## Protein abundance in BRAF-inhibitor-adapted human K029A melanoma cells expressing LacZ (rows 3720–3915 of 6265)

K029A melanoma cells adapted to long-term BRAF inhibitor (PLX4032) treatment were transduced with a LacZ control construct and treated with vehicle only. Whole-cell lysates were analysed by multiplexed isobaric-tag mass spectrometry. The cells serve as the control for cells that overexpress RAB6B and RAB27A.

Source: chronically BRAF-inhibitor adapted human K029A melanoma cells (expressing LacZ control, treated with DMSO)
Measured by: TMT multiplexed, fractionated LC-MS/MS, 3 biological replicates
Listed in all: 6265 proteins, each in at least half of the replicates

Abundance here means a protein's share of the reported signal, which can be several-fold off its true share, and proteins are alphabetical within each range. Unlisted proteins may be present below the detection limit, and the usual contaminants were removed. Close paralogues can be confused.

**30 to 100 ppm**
A0A087WZ62 Mannosyltransferase
ABCB6 ATP-binding cassette sub-family B member 6
ABCC2 ATP-binding cassette sub-family C member 2
ABHD6 Monoacylglycerol lipase ABHD6
ABRAXAS2 BRISC complex subunit Abraxas 2
ADGRE5 Adhesion G protein-coupled receptor E5
AGMO Alkylglycerol monooxygenase
AHDC1 Transcription factor Gibbin
AKAP10 A-kinase anchor protein 10, mitochondrial
AKAP11 A-kinase anchor protein 11
AKT1 RAC-alpha serine/threonine-protein kinase
AKTIP AKT-interacting protein
ALAD Delta-aminolevulinic acid dehydratase
ALKBH2 DNA oxidative demethylase ALKBH2
ANK2 Ankyrin-2
ANKRD28 Serine/threonine-protein phosphatase 6 regulatory ankyrin repeat subunit A
AP3S1 AP-3 complex subunit sigma-1
ARHGAP5 Rho GTPase-activating protein 5
ARHGEF10 Rho guanine nucleotide exchange factor 10
ARHGEF11 Rho guanine nucleotide exchange factor 11
ARHGEF6 Rho guanine nucleotide exchange factor 6
ASL Argininosuccinate lyase
ATP6V0A1 V-type proton ATPase 116 kDa subunit a 1
AVL9 Late secretory pathway protein AVL9 homolog
BCL2L2 Bcl-2-like protein 2
BCOR BCL-6 corepressor
BPGM Bisphosphoglycerate mutase
BRD7 Bromodomain-containing protein 7
BTBD1 BTB/POZ domain-containing protein 1
C19orf47 Uncharacterized protein C19orf47
CAV1 Caveolin-1
CDKN1B Cyclin-dependent kinase inhibitor 1B
CENPC Centromere protein C
CFAP20 Cilia- and flagella-associated protein 20
CHMP3 Charged multivesicular body protein 3
CIAO2B Cytosolic iron-sulfur assembly component 2B
CIC Protein capicua homolog
CKS1B Cyclin-dependent kinases regulatory subunit 1
CLSPN Claspin
COG4 Conserved oligomeric Golgi complex subunit 4
COL4A2 Collagen alpha-2(IV) chain
COL5A2 Collagen alpha-2(V) chain
COMMD8 COMM domain-containing protein 8
COPRS Coordinator of PRMT5 and differentiation stimulator
COX6B1 Cytochrome c oxidase subunit 6B1
CRMP1 Dihydropyrimidinase-related protein 1
CYTH2 Cytohesin-2
DBR1 Lariat debranching enzyme
DIS3L DIS3-like exonuclease 1
DUS2 tRNA-dihydrouridine(20) synthase [NAD(P)+]-like
ELMOD2 ELMO domain-containing protein 2
ELOC Elongin-C
EML2 Echinoderm microtubule-associated protein-like 2
FAHD1 Oxaloacetate tautomerase FAHD1, mitochondrial
FAHD2B Oxaloacetate tautomerase FAHD2B, mitochondrial
FAM136A Protein FAM136A
FARSA Phenylalanine--tRNA ligase alpha subunit
FBXO3 F-box only protein 3
FBXO38 F-box only protein 38
FLI1 Friend leukemia integration 1 transcription factor
GGCT Gamma-glutamylcyclotransferase
GINS2 DNA replication complex GINS protein PSF2
GMFB Glia maturation factor beta
GPCPD1 Glycerophosphocholine phosphodiesterase GPCPD1
GPD1L Glycerol-3-phosphate dehydrogenase 1-like protein
GPN3 GPN-loop GTPase 3
HAUS4 HAUS augmin-like complex subunit 4
HDAC1 Histone deacetylase 1
HINT3 Adenosine 5'-monophosphoramidase HINT3
HIRA Protein HIRA
HSPG2 Basement membrane-specific heparan sulfate proteoglycan core protein
HTATIP2 Protein HTATIP2
HUS1 Checkpoint protein HUS1
IL6ST Interleukin-6 receptor subunit beta
IRF2BP2 Interferon regulatory factor 2-binding protein 2
KAT7 Histone acetyltransferase KAT7
KCT2 Keratinocyte-associated transmembrane protein 2
KCTD5 BTB/POZ domain-containing protein KCTD5
KIAA1191 Putative monooxygenase p33MONOX
LIG4 DNA ligase 4
LOXL2 Lysyl oxidase homolog 2
LRCH1 Leucine-rich repeat and calponin homology domain-containing protein 1
LRRFIP2 Leucine-rich repeat flightless-interacting protein 2
LSM8 U6 snRNA-associated Sm-like protein LSm8
LYPLA1 Acyl-protein thioesterase 1
MACROD1 ADP-ribose glycohydrolase MACROD1
MAGEC2 Melanoma-associated antigen C2
MAP2K7 Dual specificity mitogen-activated protein kinase kinase 7
MAPKAPK2 MAP kinase-activated protein kinase 2
MAX Protein max
MDK Midkine
METAP1 Methionine aminopeptidase 1
MLLT10 Protein AF-10
MRPL50 Large ribosomal subunit protein mL50
MRPL54 Large ribosomal subunit protein mL54
MRPS10 Small ribosomal subunit protein uS10m
MRPS18A Large ribosomal subunit protein mL66
MRRF Ribosome-recycling factor, mitochondrial
MRTFB Myocardin-related transcription factor B
MSL1 Male-specific lethal 1 homolog
MTHFD2 Bifunctional methylenetetrahydrofolate dehydrogenase/cyclohydrolase, mitochondrial
MTIF2 Translation initiation factor IF-2, mitochondrial
MVD Diphosphomevalonate decarboxylase
NADK2 NAD kinase 2, mitochondrial
NDUFA2 NADH dehydrogenase [ubiquinone] 1 alpha subcomplex subunit 2
NECAP2 Adaptin ear-binding coat-associated protein 2
NHS Actin remodeling regulator NHS
NIT1 Deaminated glutathione amidase
NPM3 Nucleoplasmin-3
NPTN Neuroplastin
NR2F6 Nuclear receptor subfamily 2 group F member 6
NRF1 Nuclear respiratory factor 1
NUCB1 Nucleobindin-1
NUDT1 Oxidized purine nucleoside triphosphate hydrolase
OMA1 Metalloendopeptidase OMA1, mitochondrial
P4HA2 Prolyl 4-hydroxylase subunit alpha-2
PAIP2 Polyadenylate-binding protein-interacting protein 2
PALLD Palladin
PANK4 4'-phosphopantetheine phosphatase
PAPSS1 Bifunctional 3'-phosphoadenosine 5'-phosphosulfate synthase 1
PARP12 Protein mono-ADP-ribosyltransferase PARP12
PCNT Pericentrin
PDCL Phosducin-like protein
PDE12 2',5'-phosphodiesterase 12
PDXK Pyridoxal kinase
PEDS1-UBE2V1 HCG2044781
PEX6 Peroxisomal ATPase PEX6
PGAM5 Serine/threonine-protein phosphatase PGAM5, mitochondrial
PLXND1 Plexin-D1
PM20D2 Xaa-Arg dipeptidase
PMS1 PMS1 protein homolog 1
POGK Pogo transposable element with KRAB domain
POLE3 DNA polymerase epsilon subunit 3
PPAN-P2RY11 HCG2039996
PPP1CB Serine/threonine-protein phosphatase PP1-beta catalytic subunit
PRPF31 U4/U6 small nuclear ribonucleoprotein Prp31
PSEN1 Presenilin-1
PSMB2 Proteasome subunit beta type-2
PTPRS Receptor-type tyrosine-protein phosphatase S
PTRHD1 Putative peptidyl-tRNA hydrolase PTRHD1
QTRT1 Queuine tRNA-ribosyltransferase catalytic subunit 1
RAB6A Ras-related protein Rab-6A
RABEP2 Rab GTPase-binding effector protein 2
RABEPK Rab9 effector protein with kelch motifs
RBM42 RNA-binding protein 42
RCE1 CAAX prenyl protease 2
RCN2 Reticulocalbin-2
RIC8A Chaperone Ric-8A
RIOX2 Ribosomal oxygenase 2
RNF123 E3 ubiquitin-protein ligase RNF123
RPL11 Large ribosomal subunit protein uL5
RRAGC Ras-related GTP-binding protein C
RRAS2 Ras-related protein R-Ras2
RUNDC1 RUN domain-containing protein 1
RWDD4 RWD domain-containing protein 4
SCO1 Protein SCO1 homolog, mitochondrial
SCRN2 Secernin-2
SELENOS Selenoprotein S
SHQ1 Protein SHQ1 homolog
SHROOM2 Protein Shroom2
SIX1 Homeobox protein SIX1
SLC19A1 Reduced folate transporter
SLCO4A1 Solute carrier organic anion transporter family member 4A1
SMAP Small acidic protein
SNX9 Sorting nexin-9
SPTA1 Spectrin alpha chain, erythrocytic 1
STAU2 Double-stranded RNA-binding protein Staufen homolog 2
STX6 Syntaxin-6
SUMF2 Inactive C-alpha-formylglycine-generating enzyme 2
SYNPO Synaptopodin
TADA1 Transcriptional adapter 1
TAF2 Transcription initiation factor TFIID subunit 2
TAF5 Transcription initiation factor TFIID subunit 5
TAF6L TAF6-like RNA polymerase II p300/CBP-associated factor-associated factor 65 kDa subunit 6L
TAF7 Transcription initiation factor TFIID subunit 7
TANGO6 Transport and Golgi organization protein 6 homolog
TBC1D22A TBC1 domain family member 22A
TDP2 Tyrosyl-DNA phosphodiesterase 2
TMA16 Translation machinery-associated protein 16
TMEM131 Transmembrane protein 131
TMX2 Thioredoxin-related transmembrane protein 2
TP53I3 Quinone oxidoreductase PIG3
TRIM21 E3 ubiquitin-protein ligase TRIM21
TRIM26 Tripartite motif-containing protein 26
TRMT61B tRNA (adenine(58)-N(1))-methyltransferase, mitochondrial
TRMU Mitochondrial tRNA-specific 2-thiouridylase 1
USP22 Ubiquitin carboxyl-terminal hydrolase 22
VTA1 Vacuolar protein sorting-associated protein VTA1 homolog
WDR54 WD repeat-containing protein 54
ZFP91 E3 ubiquitin-protein ligase ZFP91
ZNF217 Zinc finger protein 217
ZNF507 ZNF507 protein
ZNF579 Zinc finger protein 579
ZNF687 Zinc finger protein 687
ZNF830 Zinc finger protein 830
ZNHIT2 Zinc finger HIT domain-containing protein 2